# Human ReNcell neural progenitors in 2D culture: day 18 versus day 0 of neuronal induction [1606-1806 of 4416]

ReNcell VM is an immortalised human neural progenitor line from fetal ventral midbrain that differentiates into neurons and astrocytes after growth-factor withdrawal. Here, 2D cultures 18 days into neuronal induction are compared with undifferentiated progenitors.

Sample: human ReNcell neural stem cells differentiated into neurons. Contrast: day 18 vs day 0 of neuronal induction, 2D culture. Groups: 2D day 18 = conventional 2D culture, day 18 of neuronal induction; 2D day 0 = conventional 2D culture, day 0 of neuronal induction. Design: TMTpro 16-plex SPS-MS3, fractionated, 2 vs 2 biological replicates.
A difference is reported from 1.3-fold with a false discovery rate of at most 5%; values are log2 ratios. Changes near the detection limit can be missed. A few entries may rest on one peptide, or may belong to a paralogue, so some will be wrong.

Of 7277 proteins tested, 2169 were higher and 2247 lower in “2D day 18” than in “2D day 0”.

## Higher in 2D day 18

| Gene | Description | Log2 fold change | Consistent replicates |
| --- | --- | --- | --- |
| TTN | Titin | +1.1 | 2/2 |
| GPT2 | Alanine aminotransferase 2 | +1.1 | 2/2 |
| SENP8 | Sentrin-specific protease 8 | +1.1 | 2/2 |
| FEZ1 | Fasciculation and elongation protein zeta-1 | +1.1 | 2/2 |
| RBSN | Rabenosyn-5 | +1.1 | 2/2 |
| SSC5D | Soluble scavenger receptor cysteine-rich domain-containing protein SSC5D | +1.1 | 2/2 |
| MAPK1 | Mitogen-activated protein kinase 1 | +1.1 | 2/2 |
| RAB5A | Ras-related protein Rab-5A | +1.1 | 2/2 |
| TXNRD3 | Thioredoxin reductase 3 | +1.1 | 2/2 |
| OXLD1 | Oxidoreductase-like domain-containing protein 1 | +1.1 | 2/2 |
| PPM1L | Protein phosphatase 1L | +1.1 | 2/2 |
| RAB9A | Ras-related protein Rab-9A | +1.1 | 2/2 |
| PRAF2 | PRA1 family protein 2 | +1.1 | 2/2 |
| PGM1 | Phosphoglucomutase-1 | +1.1 | 2/2 |
| COMT | Catechol O-methyltransferase | +1.1 | 2/2 |
| EML2 | Echinoderm microtubule-associated protein-like 2 | +1.1 | 2/2 |
| ACOX1 | Peroxisomal acyl-coenzyme A oxidase 1 | +1.1 | 2/2 |
| PLXNA2 | Plexin-A2 | +1.1 | 2/2 |
| PRDX5 | Peroxiredoxin-5, mitochondrial | +1.1 | 2/2 |
| HPCAL1 | Hippocalcin-like protein 1 | +1.1 | 2/2 |
| MAPDA | N6-Methyl-AMP deaminase | +1.1 | 2/2 |
| BAG3 | BAG family molecular chaperone regulator 3 | +1.1 | 2/2 |
| LRATD2 | Protein LRATD2 | +1.1 | 2/2 |
| MAPK7 | Mitogen-activated protein kinase 7 | +1.1 | 2/2 |
| CCDC51 | Mitochondrial potassium channel | +1.1 | 2/2 |
| FMNL2 | Formin-like protein 2 | +1.1 | 2/2 |
| ADCY7 | Adenylate cyclase type 7 | +1.1 | 2/2 |
| AKR7A2 | Aflatoxin B1 aldehyde reductase member 2 | +1.1 | 2/2 |
| ATP5PO | ATP synthase peripheral stalk subunit OSCP, mitochondrial | +1.1 | 2/2 |
| B3GLCT | Beta-1,3-glucosyltransferase | +1.1 | 2/2 |
| DMWD | Dystrophia myotonica WD repeat-containing protein | +1.1 | 2/2 |
| FAM120C | Constitutive coactivator of PPAR-gamma-like protein 2 | +1.1 | 2/2 |
| PCBD1 | Pterin-4-alpha-carbinolamine dehydratase | +1.1 | 2/2 |
| LSAMP | Limbic system-associated membrane protein | +1.1 | 2/2 |
| AIDA | Axin interactor, dorsalization-associated protein | +1.1 | 2/2 |
| FAHD2A | Oxaloacetate tautomerase FAHD2A, mitochondrial | +1.1 | 2/2 |
| MSMO1 | Methylsterol monooxygenase 1 | +1.1 | 2/2 |
| HS1BP3 | HCLS1-binding protein 3 | +1.1 | 2/2 |
| DLG5 | Disks large homolog 5 | +1.1 | 2/2 |
| SLC25A1 | Tricarboxylate transport protein, mitochondrial | +1.1 | 2/2 |
| ELMOD1 | ELMO domain-containing protein 1 | +1.1 | 2/2 |
| SYNM | Synemin | +1.1 | 2/2 |
| TBCK | TBC domain-containing protein kinase-like protein | +1.1 | 2/2 |
| SEC61A2 | Protein transport protein Sec61 subunit alpha isoform 2 | +1.1 | 2/2 |
| SIPA1L1 | Signal-induced proliferation-associated 1-like protein 1 | +1.1 | 2/2 |
| POMT2 | Protein O-mannosyl-transferase 2 | +1.1 | 2/2 |
| INPPL1 | Phosphatidylinositol 3,4,5-trisphosphate 5-phosphatase 2 | +1.1 | 2/2 |
| RUSF1 | RUS family member 1 | +1.1 | 2/2 |
| GSTZ1 | Maleylacetoacetate isomerase | +1.1 | 2/2 |
| GRN | Progranulin | +1.1 | 2/2 |
| GALM | Galactose mutarotase | +1.1 | 2/2 |
| PPM1B | Protein phosphatase 1B | +1.1 | 2/2 |
| CAPN1 | Calpain-1 catalytic subunit | +1.1 | 2/2 |
| LYPLAL1 | Lysophospholipase-like protein 1 | +1.1 | 2/2 |
| GCAT | 2-amino-3-ketobutyrate coenzyme A ligase, mitochondrial | +1.1 | 2/2 |
| PAQR7 | Membrane progestin receptor alpha | +1.1 | 2/2 |
| CFAP418 | Cilia- and flagella-associated protein 418 | +1.1 | 2/2 |
| LPIN2 | Phosphatidate phosphatase LPIN2 | +1.1 | 2/2 |
| MAP3K8 | Mitogen-activated protein kinase kinase kinase 8 | +1.1 | 2/2 |
| TAP2 | Antigen peptide transporter 2 | +1.1 | 2/2 |
| LIMCH1 | LIM and calponin homology domains-containing protein 1 | +1.1 | 2/2 |
| PPOX | Protoporphyrinogen oxidase | +1.1 | 2/2 |
| FIS1 | Mitochondrial fission 1 protein | +1.1 | 2/2 |
| SRI | Sorcin | +1.1 | 2/2 |
| GNG12 | Guanine nucleotide-binding protein G(I)/G(S)/G(O) subunit gamma-12 | +1.1 | 2/2 |
| HADHA | Trifunctional enzyme subunit alpha, mitochondrial | +1.1 | 2/2 |
| BBIP1 | BBSome-interacting protein 1 | +1.1 | 2/2 |
| RALB | Ras-related protein Ral-B | +1.1 | 2/2 |
| ATP2B1 | Plasma membrane calcium-transporting ATPase 1 | +1.1 | 2/2 |
| PPP1R21 | Protein phosphatase 1 regulatory subunit 21 | +1.0 | 2/2 |
| CYBC1 | Cytochrome b-245 chaperone 1 | +1.0 | 2/2 |
| PIP4K2B | Phosphatidylinositol 5-phosphate 4-kinase type-2 beta | +1.0 | 2/2 |
| MCCC2 | Methylcrotonoyl-CoA carboxylase beta chain, mitochondrial | +1.0 | 2/2 |
| ITGB8 | Integrin beta-8 | +1.0 | 2/2 |
| SCCPDH | Saccharopine dehydrogenase-like oxidoreductase | +1.0 | 2/2 |
| PON2 | Serum paraoxonase/arylesterase 2 | +1.0 | 2/2 |
| ENOPH1 | Enolase-phosphatase E1 | +1.0 | 2/2 |
| CSPG4 | Chondroitin sulfate proteoglycan 4 | +1.0 | 2/2 |
| PTPMT1 | Phosphatidylglycerophosphatase and protein-tyrosine phosphatase 1 | +1.0 | 2/2 |
| PIGX | GPI alpha-1,4-mannosyltransferase I, stabilizing subunit | +1.0 | 2/2 |
| IRF4 | Interferon regulatory factor 4 | +1.0 | 2/2 |
| IBA57 | Iron-sulfur cluster assembly factor IBA57, mitochondrial | +1.0 | 2/2 |
| ABHD12 | Lysophosphatidylserine lipase ABHD12 | +1.0 | 2/2 |
| LRRN2 | Leucine-rich repeat neuronal protein 2 | +1.0 | 2/2 |
| THBS2 | Thrombospondin-2 | +1.0 | 2/2 |
| AKAP6 | A-kinase anchor protein 6 | +1.0 | 2/2 |
| GUK1 | Guanylate kinase | +1.0 | 2/2 |
| COL8A1 | Collagen alpha-1(VIII) chain | +1.0 | 2/2 |
| ARSK | Arylsulfatase K | +1.0 | 2/2 |
| SCP2 | Sterol carrier protein 2 | +1.0 | 2/2 |
| RAB39B | Ras-related protein Rab-39B | +1.0 | 2/2 |
| ANKRD45 | Ankyrin repeat domain-containing protein 45 | +1.0 | 2/2 |
| HMGCL | Hydroxymethylglutaryl-CoA lyase, mitochondrial | +1.0 | 2/2 |
| PITPNC1 | Cytoplasmic phosphatidylinositol transfer protein 1 | +1.0 | 2/2 |
| CRTC1 | CREB-regulated transcription coactivator 1 | +1.0 | 2/2 |
| FBXO6 | F-box only protein 6 | +1.0 | 2/2 |
| ERLEC1 | Endoplasmic reticulum lectin 1 | +1.0 | 2/2 |
| PODXL2 | Podocalyxin-like protein 2 | +1.0 | 2/2 |
| PHGDH | D-3-phosphoglycerate dehydrogenase | +1.0 | 2/2 |
| PIGN | GPI ethanolamine phosphate transferase 1 | +1.0 | 2/2 |

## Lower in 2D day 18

| Gene name | Protein name | Log2 fold change | Consistent replicates |
| --- | --- | --- | --- |
| FUBP1 | Far upstream element-binding protein 1 | -0.9 | 2/2 |
| CTNNBL1 | Beta-catenin-like protein 1 | -0.9 | 2/2 |
| PABPN1 | Polyadenylate-binding protein 2 | -0.9 | 2/2 |
| TGS1 | Trimethylguanosine synthase | -0.9 | 2/2 |
| BRD2 | Bromodomain-containing protein 2 | -0.9 | 2/2 |
| PRKAR1B | cAMP-dependent protein kinase type I-beta regulatory subunit | -0.9 | 2/2 |
| FXR1 | RNA-binding protein FXR1 | -0.9 | 2/2 |
| DCAF1 | DDB1- and CUL4-associated factor 1 | -0.9 | 2/2 |
| KDM1A | Lysine-specific histone demethylase 1A | -0.9 | 2/2 |
| PRRC2C | Protein PRRC2C | -0.9 | 2/2 |
| CKM | Creatine kinase M-type | -0.9 | 2/2 |
| IWS1 | Protein IWS1 homolog | -0.9 | 2/2 |
| SNRPE | Small nuclear ribonucleoprotein E | -0.9 | 2/2 |
| ENY2 | Transcription and mRNA export factor ENY2 | -0.9 | 2/2 |
| TMED3 | Transmembrane emp24 domain-containing protein 3 | -0.9 | 2/2 |
| ALYREF | THO complex subunit 4 | -0.9 | 2/2 |
| ERH | Enhancer of rudimentary homolog | -0.9 | 2/2 |
| LARP4 | La-related protein 4 | -0.9 | 2/2 |
| MFAP1 | Microfibrillar-associated protein 1 | -0.9 | 2/2 |
| PCM1 | Pericentriolar material 1 protein | -0.9 | 2/2 |
| WDR33 | pre-mRNA 3' end processing protein WDR33 | -0.9 | 2/2 |
| PNO1 | RNA-binding protein PNO1 | -0.9 | 2/2 |
| MEN1 | Menin | -0.9 | 2/2 |
| RNF216 | E3 ubiquitin-protein ligase RNF216 | -0.9 | 2/2 |
| DIDO1 | Death-inducer obliterator 1 | -0.9 | 2/2 |
| RTTN | Rotatin | -0.9 | 2/2 |
| SNRPB2 | U2 small nuclear ribonucleoprotein B'' | -0.9 | 2/2 |
| USP13 | Ubiquitin carboxyl-terminal hydrolase 13 | -0.9 | 2/2 |
| ENDOG | Endonuclease G, mitochondrial | -0.9 | 2/2 |
| ZBTB10 | Zinc finger and BTB domain-containing protein 10 | -0.9 | 2/2 |
| RNPS1 | RNA-binding protein with serine-rich domain 1 | -0.9 | 2/2 |
| MTFP1 | Mitochondrial fission process protein 1 | -0.9 | 2/2 |
| FASTKD5 | FAST kinase domain-containing protein 5, mitochondrial | -0.9 | 2/2 |
| C5orf24 | UPF0461 protein C5orf24 | -0.9 | 2/2 |
| ATRIP | ATR-interacting protein | -0.9 | 2/2 |
| ZMYM2 | Zinc finger MYM-type protein 2 | -0.9 | 2/2 |
| GNPNAT1 | Glucosamine 6-phosphate N-acetyltransferase | -0.9 | 2/2 |
| SOX9 | Transcription factor SOX-9 | -0.9 | 2/2 |
| PAXIP1 | PAX-interacting protein 1 | -0.9 | 2/2 |
| PABPC1 | Polyadenylate-binding protein 1 | -0.9 | 2/2 |
| ERAL1 | GTPase Era, mitochondrial | -0.9 | 2/2 |
| CAPRIN1 | Caprin-1 | -0.9 | 2/2 |
| POLR2G | DNA-directed RNA polymerase II subunit RPB7 | -0.9 | 2/2 |
| CPNE7 | Copine-7 | -0.9 | 2/2 |
| BAG4 | BAG family molecular chaperone regulator 4 | -0.9 | 2/2 |
| CTR9 | RNA polymerase-associated protein CTR9 homolog | -0.9 | 2/2 |
| NIFK | MKI67 FHA domain-interacting nucleolar phosphoprotein | -0.9 | 2/2 |
| NOC2L | Nucleolar complex protein 2 homolog | -0.9 | 2/2 |
| CDV3 | Protein CDV3 homolog | -0.9 | 2/2 |
| RBM4 | RNA-binding protein 4 | -0.9 | 2/2 |
| RNF138 | E3 ubiquitin-protein ligase RNF138 | -0.9 | 2/2 |
| IRF2BP2 | Interferon regulatory factor 2-binding protein 2 | -0.9 | 2/2 |
| PLOD3 | Multifunctional procollagen lysine hydroxylase and glycosyltransferase LH3 | -0.9 | 2/2 |
| SAFB2 | Scaffold attachment factor B2 | -0.9 | 2/2 |
| H1-5 | Histone H1.5 | -0.9 | 2/2 |
| FAM111B | Serine protease FAM111B | -0.9 | 2/2 |
| NCL | Nucleolin | -0.9 | 2/2 |
| SMC5 | Structural maintenance of chromosomes protein 5 | -0.9 | 2/2 |
| TNIP1 | TNFAIP3-interacting protein 1 | -0.9 | 2/2 |
| DPF2 | Zinc finger protein ubi-d4 | -0.9 | 2/2 |
| LMO4 | LIM domain transcription factor LMO4 | -0.9 | 2/2 |
| CSTF3 | Cleavage stimulation factor subunit 3 | -0.9 | 2/2 |
| GCFC2 | Intron Large complex component GCFC2 | -0.9 | 2/2 |
| REEP4 | Receptor expression-enhancing protein 4 | -0.9 | 2/2 |
| PSMG3 | Proteasome assembly chaperone 3 | -0.9 | 2/2 |
| SENP5 | Sentrin-specific protease 5 | -0.9 | 2/2 |
| POLR3E | DNA-directed RNA polymerase III subunit RPC5 | -0.9 | 2/2 |
| SP1 | Transcription factor Sp1 | -0.9 | 2/2 |
| RBM28 | RNA-binding protein 28 | -0.9 | 2/2 |
| UBE2W | Ubiquitin-conjugating enzyme E2 W | -0.9 | 2/2 |
| SENP1 | Sentrin-specific protease 1 | -0.9 | 2/2 |
| USP36 | Ubiquitin carboxyl-terminal hydrolase 36 | -0.9 | 2/2 |
| GINS4 | DNA replication complex GINS protein SLD5 | -0.9 | 2/2 |
| METTL5 | rRNA N(6)-adenosine-methyltransferase METTL5 | -0.9 | 2/2 |
| LMNB1 | Lamin-B1 | -0.9 | 2/2 |
| RSRC2 | Arginine/serine-rich coiled-coil protein 2 | -0.9 | 2/2 |
| BRAT1 | Integrator complex assembly factor BRAT1 | -0.9 | 2/2 |
| ANAPC7 | Anaphase-promoting complex subunit 7 | -0.9 | 2/2 |
| HUS1 | Checkpoint protein HUS1 | -0.9 | 2/2 |
| HNRNPF | Heterogeneous nuclear ribonucleoprotein F | -0.9 | 2/2 |
| TRIM24 | Transcription intermediary factor 1-alpha | -0.9 | 2/2 |
| NSL1 | Kinetochore-associated protein NSL1 homolog | -0.9 | 2/2 |
| PSME3IP1 | PSME3-interacting protein | -0.9 | 2/2 |
| DDX51 | ATP-dependent RNA helicase DDX51 | -0.9 | 2/2 |
| CHAC2 | Glutathione-specific gamma-glutamylcyclotransferase 2 | -0.9 | 2/2 |
| SNRPA | U1 small nuclear ribonucleoprotein A | -0.9 | 2/2 |
| KRR1 | KRR1 small subunit processome component homolog | -0.9 | 2/2 |
| PHF6 | PHD finger protein 6 | -0.9 | 2/2 |
| CAV1 | Caveolin-1 | -0.9 | 2/2 |
| NEPRO | Nucleolus and neural progenitor protein | -0.9 | 2/2 |
| SIRT6 | NAD-dependent protein deacylase sirtuin-6 | -0.9 | 2/2 |
| SPOUT1 | 28S rRNA (uridine-N(3))-methyltransferase | -0.9 | 2/2 |
| GMEB1 | Glucocorticoid modulatory element-binding protein 1 | -0.9 | 2/2 |
| CDK10 | Cyclin-dependent kinase 10 | -0.9 | 2/2 |
| TUBA1C | Tubulin alpha-1C chain | -0.9 | 2/2 |
| WTAP | Pre-mRNA-splicing regulator WTAP | -0.9 | 2/2 |
| NKX6-1 | Homeobox protein Nkx-6.1 | -0.9 | 2/2 |
| BCAS2 | Pre-mRNA-splicing factor SPF27 | -0.9 | 2/2 |
| POLDIP3 | Polymerase delta-interacting protein 3 | -0.9 | 2/2 |
| SMAD4 | Mothers against decapentaplegic homolog 4 | -0.9 | 2/2 |
| GPATCH1 | G patch domain-containing protein 1 | -0.9 | 2/2 |